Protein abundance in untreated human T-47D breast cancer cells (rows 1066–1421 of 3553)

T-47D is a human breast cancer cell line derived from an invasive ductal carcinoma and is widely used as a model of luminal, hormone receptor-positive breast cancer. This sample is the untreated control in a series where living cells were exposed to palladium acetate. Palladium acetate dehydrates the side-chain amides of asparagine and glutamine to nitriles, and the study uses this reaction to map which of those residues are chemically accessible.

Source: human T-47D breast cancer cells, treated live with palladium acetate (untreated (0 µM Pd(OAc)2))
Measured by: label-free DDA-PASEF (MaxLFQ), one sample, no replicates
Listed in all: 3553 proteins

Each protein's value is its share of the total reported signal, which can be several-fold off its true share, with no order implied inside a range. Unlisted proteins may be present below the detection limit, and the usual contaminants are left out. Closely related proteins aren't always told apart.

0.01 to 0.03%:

ABHD10
ABRACL
ACAA1
ACAD9
ACAT2
ACBD3
ACOT1
ACOT13
ACOT7
ACOX1
ACSL3
AK1
ANXA11
AP2B1
AP3D1
API5
ARFGAP1
ARL6IP5
ARL8B
ARMT1
ARPC1B
ARPC3
ATAD1
ATG3
ATP6AP2
ATP6V0A1
ATP6V1C1
ATP6V1D
BAG5
BCLAF1
BID
BPNT2
CAD
CANT1
CAP2
CAPG
CAPNS1
CBX5
CCAR1
CCDC124
CCDC6
CD74
CDC5L
CDC73
CDK5RAP3
CHCHD3
CHMP4B
CHP1
CLIC3
CLTB
CMC1
CNNM4
CNP
COA3
COMMD5
COPS4
COPS8
COTL1
COX20
COX7A2L
CPSF6
CPSF7
CRYZ
CTNNBL1
CYB5R1
CYFIP1
DAP3
DCAF7
DCUN1D1
DCXR
DDRGK1
DERA
DERL1
DHCR7
DHFR
DIAPH1
DNAJA1
DNAJA2
DNAJA3
DYNC1I2
DYNC1LI1
DYNLT1
EDC4
EEIG1
EI24
EIF2B1
EIF3G
EIF3L
EIF5B
EP300
ERGIC1
FAF2
FAM50A
FDPS
FKBP10
FTH1
FUBP3
G3BP2
GADD45GIP1
GALE
GALK1
GBA1
GID8
GLG1
GLOD4
GLRX5
GNB2
GNPDA1
GOLGA2
GORASP2
GPD2
GRSF1
GSTM2
GSTT2
GTF2F2
GTF2I
GUSB
GYG1
HARS2
HDAC1
HEXIM1
HGFAC
HIBCH
HIP1R
HMOX2
HP1BP3
HPRT1
ISOC1
ISYNA1
ITGB1
IVD
KDM1A
KGD4
KIF5B
KPNA1
KPNA4
KPNA6
LACTB2
LAP3
LCN2
LETM1
LIN7C
LRATD2
LRPAP1
LRRC47
LSM3
LSM8
LUC7L2
MACROD1
MAGOHB
MAVS
MBOAT7
MCCC1
MCCC2
MCM4
MCM6
MMAB
MOGS
MPP7
MRPL11
MRPS18B
MRPS27
MRPS34
MRPS7
MSH6
MTHFD2
MYO5C
NAA10
NAT10
NCAM2
NCSTN
NDUFA10
NDUFA2
NDUFA6
NDUFA8
NDUFA9
NDUFB5
NDUFS2
NIBAN2
NME2P1
NMT1
NOMO2
NPM3
NT5C3A
NTPCR
NUDCD2
NUP133
NUP210
NUP93
OAS3
OS9
OSTF1
OXSR1
P4HA1
PABPC4
PABPN1
PAM16
PARL
PAXX
PCK2
PCYOX1
PDHX
PDLIM1
PEG10
PFDN1
PFDN4
PFDN5
PGAM5
PGM1
PGP
PHF10
PIP4K2C
PITRM1
PLS1
PMPCA
PMPCB
PON2
POTEJ
PPIC
PPIH
PPM1G
PPP1CB
PRKAR1A
PRKAR2A
PRPF40A
PRPSAP2
PSMD7
PSMF1
PSPH
PTGES2
PTPRF
PURA
PYM1
QPRT
RAB5B
RAB6D
RALY
RANGAP1
RAP1GDS1
RB1
RBBP4
RBM15
RBM25
RBM4
RCC1
RCC2
RECQL
RETREG3
RFC4
RIDA
RMDN3
RPA1
RPRD1B
RPS29
RRAS
RRM1
RRM2
RRP12
RTRAF
SAE1
SAFB2
SCAMP2
SCARB2
SCRN1
SDHA
SDHAF2
SDHB
SEC11A
SEC31A
SEC61B
SEC62
SEL1L
SEPTIN11
SERPINB6
SF3A1
SF3A3
SFXN1
SGTA
SHMT1
SHOC2
SLC25A10
SLC25A24
SLC35A4
SLC4A7
SMAP
SMARCC2
SMC3
SMS
SNAP29
SNRNP200
SNRPA
SNRPA1
SNX1
SNX5
SON
SORD
SPTLC1
SPTLC2
SRM
SRP54
SRP72
SRPK1
SRRM1
SRRT
SSRP1
STARD10
STAU1
STT3B
STX7
STXBP2
SUGT1
SUPT16H
SURF1
TAF15
TAP1
TATDN1
TECR
TFAM
TIMM10
TIMM50
TMED5
TMEM43
TMEM97
TOLLIP
TPR
TPX2
TRAF2
TRMT10C
TTC1
TUBA8
TXNL4A
TXNRD1
UBA2
UBE2C
UBE2M
UBXN7
UCHL5
UFC1
UFD1
UGGT1
UNC45A
USO1
USP10
USP5
VAMP8
VBP1
VPS26A
VPS28
VPS29
WDR82
XRN2
YARS2
YTHDC2
ZC3HAV1
ZNRD2
ZW10